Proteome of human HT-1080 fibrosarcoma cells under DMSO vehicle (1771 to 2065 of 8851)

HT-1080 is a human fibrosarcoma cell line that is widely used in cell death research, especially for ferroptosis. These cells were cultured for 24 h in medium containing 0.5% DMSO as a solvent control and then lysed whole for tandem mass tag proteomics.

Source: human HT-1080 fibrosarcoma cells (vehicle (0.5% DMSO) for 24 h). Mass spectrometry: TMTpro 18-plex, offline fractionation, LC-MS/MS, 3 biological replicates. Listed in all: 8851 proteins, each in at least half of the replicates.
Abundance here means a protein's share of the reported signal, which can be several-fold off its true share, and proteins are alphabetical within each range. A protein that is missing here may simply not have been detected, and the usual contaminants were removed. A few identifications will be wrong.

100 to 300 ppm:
A0A087WV05 readthrough, c-Myc-binding protein
ABCF3 ATP-binding cassette sub-family F member 3
ACP1 Low molecular weight phosphotyrosine protein phosphatase
AIP AH receptor-interacting protein
ANKFY1 Rabankyrin-5
AP1S1 AP-1 complex subunit sigma-1A
AP3S1 AP-3 complex subunit sigma-1
ARHGAP29 Rho GTPase-activating protein 29
ATP5F1E ATP synthase F(1) complex subunit epsilon, mitochondrial
BANF1 Barrier-to-autointegration factor
C9orf78 Splicing factor C9orf78
CCDC51 Mitochondrial potassium channel
CHD8 Chromodomain-helicase-DNA-binding protein 8
CHMP1A Charged multivesicular body protein 1a
COX6B1 Cytochrome c oxidase subunit 6B1
DHX38 Pre-mRNA-splicing factor ATP-dependent RNA helicase PRP16
DNAJB11 DnaJ homolog subfamily B member 11
DNAJC3 DnaJ homolog subfamily C member 3
EDC4 Enhancer of mRNA-decapping protein 4
EHMT2 Isoform of Q96KQ7, Histone-lysine N-methyltransferase EHMT2
EPHX1 Epoxide hydrolase 1
EXOC4 Exocyst complex component 4
FYCO1 FYVE and coiled-coil domain-containing protein 1
GMFB Glia maturation factor beta
GRB2 Growth factor receptor-bound protein 2
GSDME Gasdermin-E
H2AZ1 Histone H2A.Z
HMOX1 Heme oxygenase 1
HSPA6 Heat shock 70 kDa protein 6
IMP4 U3 small nucleolar ribonucleoprotein protein IMP4
ITPR1 Isoform of Q14643, Inositol 1,4,5-trisphosphate receptor
ITPRID2 Protein ITPRID2
LGALS3 Galectin-3
MCCC2 Methylcrotonoyl-CoA carboxylase beta chain, mitochondrial
MMUT Methylmalonyl-CoA mutase, mitochondrial
MRPL38 Large ribosomal subunit protein mL38
MRPL45 Isoform of Q9BRJ2, Mitochondrial ribosomal protein L45
MYCBP2 Isoform of O75592, RCR-type E3 ubiquitin transferase
NAA25 N-alpha-acetyltransferase 25, NatB auxiliary subunit
NACA Nascent polypeptide-associated complex subunit alpha, muscle-specific form
NBN Nibrin
NCSTN Nicastrin
NHERF1 Na(+)/H(+) exchange regulatory cofactor NHE-RF1
NHERF2 Na(+)/H(+) exchange regulatory cofactor NHE-RF2
NR3C1 Glucocorticoid receptor
NRAS GTPase NRas
P3H3 Prolyl 3-hydroxylase 3
PAM16 Mitochondrial import inner membrane translocase subunit TIM16
PARP4 Protein mono-ADP-ribosyltransferase PARP4
PELP1 Proline-, glutamic acid- and leucine-rich protein 1
PHF3 PHD finger protein 3
PKN2 Serine/threonine-protein kinase N2
POLA1 Isoform of P09884, DNA polymerase
PPAT Amidophosphoribosyltransferase
PPT1 Isoform of P50897, Palmitoyl-protein thioesterase 1
PSMB4 Proteasome subunit beta type-4
RAB3GAP2 Isoform of Q9H2M9, RAB3 GTPase activating non-catalytic protein subunit 2
RBBP6 E3 ubiquitin-protein ligase RBBP6
SCAF8 Isoform of Q9UPN6, SR-related CTD associated factor 8
SCRN1 Secernin-1
SEC24B Protein transport protein Sec24B
SEC61B Protein transport protein Sec61 subunit beta
SIPA1L3 Signal-induced proliferation-associated 1-like protein 3
SMTN Smoothelin
SNRPE Small nuclear ribonucleoprotein E
SSR4 Translocon-associated protein subunit delta
SURF6 Surfeit locus protein 6
TBRG4 FAST kinase domain-containing protein 4
TMF1 TATA element modulatory factor
TUBGCP3 Gamma-tubulin complex component 3
UBE2C Ubiquitin-conjugating enzyme E2 C
UBE3C Ubiquitin-protein ligase E3C
WDHD1 WD repeat and HMG-box DNA-binding protein 1
WDR77 Methylosome protein WDR77
WTAP Pre-mRNA-splicing regulator WTAP

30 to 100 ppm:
ABCC1 Multidrug resistance-associated protein 1
ACBD3 Golgi resident protein GCP60
ADNP Isoform of Q9H2P0, Activity dependent neuroprotector homeobox
ADPRS ADP-ribosylhydrolase ARH3
ADRM1 Proteasomal ubiquitin receptor ADRM1
ANAPC7 Anaphase-promoting complex subunit 7
ARIH1 E3 ubiquitin-protein ligase ARIH1
ASH2L Set1/Ash2 histone methyltransferase complex subunit ASH2
ATAD3A ATPase family AAA domain-containing protein 3A
ATM Serine-protein kinase ATM
ATP6AP1 V-type proton ATPase subunit S1
ATP6V0D1 Isoform of P61421, V-type proton ATPase subunit
ATP6V1H Isoform of Q9UI12, V-type proton ATPase subunit H
AXL Tyrosine-protein kinase receptor UFO
BAIAP2 BAR/IMD domain-containing adapter protein 2
BLVRA Biliverdin reductase A
BRK1 Protein BRICK1
CAB39 Calcium-binding protein 39
CAPZA2 F-actin-capping protein subunit alpha-2
CBFB Core-binding factor subunit beta
CDH2 Cadherin-2
CDK5RAP3 CDK5 regulatory subunit-associated protein 3
CDKN2AIP CDKN2A-interacting protein
CFAP298 Cilia- and flagella-associated protein 298
CHD3 Isoform of Q12873, DNA helicase
CHMP2A Isoform of O43633, Charged multivesicular body protein 2A
CHMP4B Charged multivesicular body protein 4b
CHMP5 Charged multivesicular body protein 5
CHMP7 Charged multivesicular body protein 7
CIT Citron Rho-interacting kinase
CLNS1A Methylosome subunit pICln
COASY Bifunctional coenzyme A synthase
COG5 Conserved oligomeric Golgi complex subunit 5
COPS7A COP9 signalosome complex subunit 7a
COX6C Cytochrome c oxidase subunit 6C
CRYZ Quinone oxidoreductase
CSPG4 Chondroitin sulfate proteoglycan 4
CSTB Cystatin-B
CSTF1 Cleavage stimulation factor subunit 1
CTSZ Isoform of Q9UBR2, cathepsin X
CWC27 Spliceosome-associated protein CWC27 homolog
CZIB CXXC motif containing zinc binding protein
DCAF1 DDB1- and CUL4-associated factor 1
DCTN6 Dynactin subunit 6
DDX10 Probable ATP-dependent RNA helicase DDX10
DDX28 Probable ATP-dependent RNA helicase DDX28
DHRS7 Dehydrogenase/reductase SDR family member 7
DIABLO Diablo IAP-binding mitochondrial protein
DNAJC11 DnaJ homolog subfamily C member 11
DOCK10 Isoform of Q96BY6, Dedicator of cytokinesis 10
DPY19L1 Isoform of Q2PZI1, Dpy-19 like C-mannosyltransferase 1
DYNLL1 Dynein light chain 1, cytoplasmic
DYSF Dysferlin
E9PSI1 readthrough, Transmembrane 9 superfamily member
EIF2B5 Isoform of Q13144, eIF-2B GDP-GTP exchange factor subunit epsilon
EIF3J Eukaryotic translation initiation factor 3 subunit J
EIF4A2 Eukaryotic initiation factor 4A-II
EPHB2 Ephrin type-B receptor 2
EXOC3 Exocyst complex component 3
EXOSC6 Exosome complex component MTR3
EXOSC8 Exosome complex component RRP43
EXOSC9 Exosome complex component RRP45
FAT1 Protocadherin Fat 1
FAU Ubiquitin-like FUBI-ribosomal protein eS30 fusion protein
FKBP9 Peptidyl-prolyl cis-trans isomerase FKBP9
FLOT1 Flotillin-1
FOCAD Focadhesin
FTO Isoform of Q9C0B1, Alpha-ketoglutarate-dependent dioxygenase FTO
GATD3B Putative glutamine amidotransferase-like class 1 domain-containing protein 3B, mitochondrial
GBP1 Guanylate-binding protein 1
GCC2 GRIP and coiled-coil domain-containing protein 2
GEMIN4 Gem-associated protein 4
GIPC1 PDZ domain-containing protein GIPC1
GNA11 Guanine nucleotide-binding protein subunit alpha-11
GORASP2 Golgi reassembly-stacking protein 2
GPATCH4 G patch domain-containing protein 4
GSTM1 Glutathione S-transferase Mu 1
GTPBP1 GTP-binding protein 1
H1-0 Histone H1.0
H6PD GDH/6PGL endoplasmic bifunctional protein
HARS2 Isoform of P49590, histidine--tRNA ligase
HERC4 Probable E3 ubiquitin-protein ligase HERC4
HHIP Hedgehog-interacting protein
HIBCH 3-hydroxyisobutyryl-CoA hydrolase, mitochondrial
HLA-A HLA class I histocompatibility antigen, A alpha chain
HLTF Helicase-like transcription factor
HMGB3 High mobility group protein B3
HMMR Hyaluronan mediated motility receptor
HTT Huntingtin
IDH2 Isocitrate dehydrogenase [NADP], mitochondrial
INTS13 Integrator complex subunit 13
INTS3 Integrator complex subunit 3
ITPA Inosine triphosphate pyrophosphatase
KDSR 3-ketodihydrosphingosine reductase
LARP4 La-related protein 4
LEMD2 LEM domain-containing protein 2
LEMD3 Inner nuclear membrane protein Man1
LSM3 U6 snRNA-associated Sm-like protein LSm3
MAN2A1 Alpha-mannosidase 2
MAP2K1 Isoform of Q02750, Mitogen-activated protein kinase kinase 1
MBOAT7 Membrane-bound acylglycerophosphatidylinositol O-acyltransferase MBOAT7
MED12 Mediator of RNA polymerase II transcription subunit 12
MED17 Mediator of RNA polymerase II transcription subunit 17
MMS19 MMS19 nucleotide excision repair protein homolog
MRPL20 Large ribosomal subunit protein bL20m
MRPL24 Large ribosomal subunit protein uL24m
MRPS15 Small ribosomal subunit protein uS15m
MYO10 Isoform of Q9HD67, Myosin X
NCBP2 Nuclear cap-binding protein subunit 2
NDC80 Kinetochore protein NDC80 homolog
NDUFA10 Isoform of O95299, NADH dehydrogenase [ubiquinone] 1 alpha subcomplex subunit 10, mitochondrial
NDUFA2 NADH dehydrogenase [ubiquinone] 1 alpha subcomplex subunit 2
NDUFV3 NADH dehydrogenase [ubiquinone] flavoprotein 3, mitochondrial
NELFB Negative elongation factor B
NEXN Nexilin
NLN Neurolysin, mitochondrial
NOC4L Nucleolar complex protein 4 homolog
NUDCD3 NudC domain-containing protein 3
NXT2 NTF2-related export protein 2
OSBP Oxysterol-binding protein 1
PAF1 RNA polymerase II-associated factor 1 homolog
PAGE5 P antigen family member 5
PAPOLA Poly(A) polymerase alpha
PARVA Alpha-parvin
PBDC1 Protein PBDC1
PDCL3 Phosducin-like protein 3
PDPR Pyruvate dehydrogenase phosphatase regulatory subunit, mitochondrial
PELO Protein pelota homolog
PFDN5 Prefoldin subunit 5
PICALM Phosphatidylinositol-binding clathrin assembly protein
PIGT Isoform of Q969N2, Phosphatidylinositol glycan anchor biosynthesis class T
POMP Proteasome maturation protein
PPIL1 Peptidyl-prolyl cis-trans isomerase-like 1
PPME1 Protein phosphatase methylesterase 1
PPP4R3A Serine/threonine-protein phosphatase 4 regulatory subunit 3A
PRKACB cAMP-dependent protein kinase catalytic subunit beta
PRPF31 U4/U6 small nuclear ribonucleoprotein Prp31
PRPF38B Pre-mRNA-splicing factor 38B
PSMD5 26S proteasome non-ATPase regulatory subunit 5
PTGFRN Prostaglandin F2 receptor negative regulator
QKI KH domain-containing RNA-binding protein QKI
QTRT2 Queuine tRNA-ribosyltransferase accessory subunit 2
RAB3B Ras-related protein Rab-3B
RAB5C Ras-related protein Rab-5C
RACGAP1 Rac GTPase-activating protein 1
RANBP6 Ran-binding protein 6
RFC1 Replication factor C subunit 1
RFTN1 Raftlin
RPL22L1 Isoform of Q6P5R6, HCG15121, isoform CRA_a
RPL38 Large ribosomal subunit protein eL38
RPP30 Ribonuclease P protein subunit p30
RPRD2 Regulation of nuclear pre-mRNA domain-containing protein 2
RRM2 Ribonucleoside-diphosphate reductase subunit M2
RRP7A Ribosomal RNA-processing protein 7 homolog A
RRP8 Ribosomal RNA-processing protein 8
RTF1 RNA polymerase-associated protein RTF1 homolog
SAFB2 Scaffold attachment factor B2
SARNP SAP domain-containing ribonucleoprotein
SDF4 45 kDa calcium-binding protein
SEC23A Protein transport protein Sec23A
SEC24D Protein transport protein Sec24D
SIGMAR1 Sigma non-opioid intracellular receptor 1
SLC12A2 Solute carrier family 12 member 2
SLC16A1 Monocarboxylate transporter 1
SLC25A1 Tricarboxylate transport protein, mitochondrial
SLC25A22 Mitochondrial glutamate carrier 1
SMARCAD1 SWI/SNF-related matrix-associated actin-dependent regulator of chromatin subfamily A containing DEAD/H box 1
SNTB2 Beta-2-syntrophin
SORD Sorbitol dehydrogenase
SPECC1L Isoform of Q69YQ0, Cytospin-A
SREK1 Splicing regulatory glutamine/lysine-rich protein 1
SRSF10 Serine/arginine-rich splicing factor 10
STX4 Syntaxin-4
STXBP3 Syntaxin-binding protein 3
SYPL1 Synaptophysin-like protein 1
TANC1 Protein TANC1
TBCC Tubulin-specific chaperone C
TBL2 Transducin beta-like protein 2
TCIRG1 V-type proton ATPase 116 kDa subunit a 3
TECR Very-long-chain enoyl-CoA reductase
TFB2M Dimethyladenosine transferase 2, mitochondrial
TFIP11 Tuftelin-interacting protein 11
TGFB1I1 Transforming growth factor beta-1-induced transcript 1 protein
TLE3 Isoform of Q04726, TLE family member 3, transcriptional corepressor
TM9SF4 Transmembrane 9 superfamily member 4
TMED10 Transmembrane emp24 domain-containing protein 10
TMEM201 Transmembrane protein 201
TMEM214 Transmembrane protein 214
TMEM245 Transmembrane protein 245
TOR1A Torsin-1A
TPBG Trophoblast glycoprotein
TRIM33 E3 ubiquitin-protein ligase TRIM33
TRIOBP TRIO and F-actin-binding protein
TRMT2A Isoform of Q8IZ69, tRNA (uracil(54)-C(5))-methyltransferase
TRMT5 tRNA (guanine(37)-N(1))-methyltransferase
TRNT1 Isoform of Q96Q11, tRNA nucleotidyl transferase 1
TSG101 Tumor susceptibility gene 101 protein
TTC1 Tetratricopeptide repeat protein 1
TUBAL3 Tubulin alpha chain-like 3
TUBGCP2 Isoform of Q9BSJ2, Gamma-tubulin complex component
UBA3 NEDD8-activating enzyme E1 catalytic subunit
UBE2D3 Ubiquitin-conjugating enzyme E2 D3
UBE2O (E3-independent) E2 ubiquitin-conjugating enzyme
UBXN4 UBX domain-containing protein 4
UFM1 Ubiquitin-fold modifier 1
UHRF2 E3 ubiquitin-protein ligase UHRF2
USP24 Ubiquitin carboxyl-terminal hydrolase 24
USP47 Ubiquitin carboxyl-terminal hydrolase 47
USP8 Ubiquitin carboxyl-terminal hydrolase 8
UTP18 U3 small nucleolar RNA-associated protein 18 homolog
VPS29 Vacuolar protein sorting-associated protein 29
VWA8 von Willebrand factor A domain-containing protein 8
WASHC2A WASH complex subunit 2A
WASHC4 Isoform of Q2M389, WASH complex subunit 4
WBP11 WW domain-binding protein 11
WDR6 tRNA (34-2'-O)-methyltransferase regulator WDR6
WDR74 WD repeat-containing protein 74
ZC3H4 Zinc finger CCCH domain-containing protein 4
ZCCHC8 Zinc finger CCHC domain-containing protein 8
ZNF609 Zinc finger protein 609